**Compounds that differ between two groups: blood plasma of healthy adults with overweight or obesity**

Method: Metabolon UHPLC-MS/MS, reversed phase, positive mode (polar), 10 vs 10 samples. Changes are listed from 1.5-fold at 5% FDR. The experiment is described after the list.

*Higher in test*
{"compound": "Xanthurenic acid", "fold": "5.9x", "consistent_replicates": "10/10", "q": "2e-06"}
{"compound": "N-Acetyl-1-methylhistidine (tentative)", "fold": "5.2x", "consistent_replicates": "9/10", "q": 0.0008}
{"compound": "CAR 4:0;OH", "fold": "3.7x", "consistent_replicates": "10/10", "q": "5e-05"}
{"compound": "Hexanoylglutamine", "fold": "2.5x", "consistent_replicates": "9/10", "q": 0.004}
{"compound": "5-(Galactosylhydroxy)lysine", "fold": "2.2x", "consistent_replicates": "8/10", "q": 0.03}
{"compound": "N4-Acetylcytidine", "fold": "2.1x", "consistent_replicates": "10/10", "q": 0.006}
{"compound": "1-Methyl-5-imidazoleacetic acid", "fold": "2.1x", "consistent_replicates": "10/10", "q": 0.003}
{"compound": "Indole-3-carboxaldehyde", "fold": "2.1x", "consistent_replicates": "10/10", "q": "4e-05"}
{"compound": "Cysteinylglycine disulfide", "fold": "1.9x", "consistent_replicates": "10/10", "q": 0.0001}

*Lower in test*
{"name": "gamma-Glutamylglutamic acid", "fold": "6.4x", "consistent_replicates": "10/10", "q": "2e-09"}
{"name": "2-Aminoheptanoic acid", "fold": "3.8x", "consistent_replicates": "10/10", "q": "2e-09"}
{"name": "gamma-Glutamylglycine", "fold": "3.6x", "consistent_replicates": "10/10", "q": "6e-06"}
{"name": "S-Methylcysteine sulfoxide", "fold": "3.4x", "consistent_replicates": "10/10", "q": 0.0001}
{"name": "2-Piperidinone", "fold": "3.1x", "consistent_replicates": "10/10", "q": 0.008}
{"name": "gamma-Glutamylthreonine", "fold": "2.9x", "consistent_replicates": "10/10", "q": "3e-08"}
{"name": "3-Amino-2-piperidone", "fold": "2.8x", "consistent_replicates": "10/10", "q": "2e-06"}
{"name": "N-Methylhydroxyproline", "fold": "2.8x", "consistent_replicates": "10/10", "q": 0.0002}
{"name": "3-Methoxytyrosine", "fold": "2.8x", "consistent_replicates": "10/10", "q": 0.0001}
{"name": "gamma-Glutamylcitrulline (tentative)", "fold": "2.7x", "consistent_replicates": "10/10", "q": "1e-05"}
{"name": "3-Methylglutarylcarnitine", "fold": "2.5x", "consistent_replicates": "9/10", "q": 0.003}
{"name": "N-Acetylarginine", "fold": "2.5x", "consistent_replicates": "10/10", "q": 0.0001}
{"name": "Proline", "fold": "2.5x", "consistent_replicates": "10/10", "q": "7e-08"}
{"name": "gamma-Glutamyllysine", "fold": "2.4x", "consistent_replicates": "10/10", "q": "2e-05"}
{"name": "1-Pyrroline-5-carboxylic acid", "fold": "2.4x", "consistent_replicates": "10/10", "q": 0.0001}
{"name": "gamma-Glutamyl-2-aminobutyric acid", "fold": "2.2x", "consistent_replicates": "9/10", "q": 0.03}
{"name": "Threonine", "fold": "2.2x", "consistent_replicates": "10/10", "q": "4e-06"}
{"name": "Ornithine", "fold": "2.1x", "consistent_replicates": "10/10", "q": "6e-06"}
{"name": "gamma-Glutamyltyrosine", "fold": "2.1x", "consistent_replicates": "10/10", "q": 0.0005}
{"name": "3-Hydroxystachydrine (tentative)", "fold": "2.1x", "consistent_replicates": "8/10", "q": 0.03}
{"name": "gamma-Glutamylmethionine", "fold": "2.1x", "consistent_replicates": "9/10", "q": "9e-05"}
{"name": "N-Methylproline", "fold": "2x", "consistent_replicates": "9/10", "q": 0.002}
{"name": "Hydroxytrimethyllysine (tentative)", "fold": "2x", "consistent_replicates": "10/10", "q": "8e-06"}
{"name": "3-Methylhistidine", "fold": "1.8x", "consistent_replicates": "10/10", "q": 0.001}
{"name": "gamma-Glutamylvaline", "fold": "1.8x", "consistent_replicates": "10/10", "q": 0.001}
{"name": "gamma-Glutamyl-epsilon-lysine", "fold": "1.8x", "consistent_replicates": "10/10", "q": "3e-05"}
{"name": "Glycine", "fold": "1.7x", "consistent_replicates": "10/10", "q": 0.003}
{"name": "gamma-Glutamylglutamine", "fold": "1.7x", "consistent_replicates": "10/10", "q": 0.002}
{"name": "Hydroxyproline", "fold": "1.7x", "consistent_replicates": "10/10", "q": "8e-05"}
{"name": "Arginine", "fold": "1.6x", "consistent_replicates": "10/10", "q": 0.0002}
{"name": "Pipecolic acid", "fold": "1.6x", "consistent_replicates": "10/10", "q": 0.003}
{"name": "gamma-Glutamylisoleucine (tentative)", "fold": "1.6x", "consistent_replicates": "10/10", "q": 0.002}
{"name": "Citrulline", "fold": "1.5x", "consistent_replicates": "10/10", "q": "4e-05"}
{"name": "gamma-Glutamylhistidine", "fold": "1.5x", "consistent_replicates": "8/10", "q": 0.04}

The two groups: high-dose glucagon vs placebo, both at 71 h of infusion. Healthy adults with overweight or obesity were randomised to a continuous 72-hour intravenous infusion of saline or glucagon at 25 ng/kg/min, and fasting plasma drawn near the end of the infusion was profiled by untargeted LC-MS. Glucagon is the pancreatic hormone that counters insulin. In the liver it drives glucose production, amino acid uptake and catabolism, and urea synthesis. The glucagon and placebo groups are different people.

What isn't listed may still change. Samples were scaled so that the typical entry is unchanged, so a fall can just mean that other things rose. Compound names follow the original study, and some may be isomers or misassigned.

Many free amino acids, including proline, threonine, ornithine and glycine, are lower with glucagon, along with a broad set of gamma-glutamyl dipeptides. This matches glucagon's known push of amino acids into hepatic catabolism and ureagenesis. Because the arms are separate groups of volunteers, some of the smaller differences may reflect individual variation as well as treatment.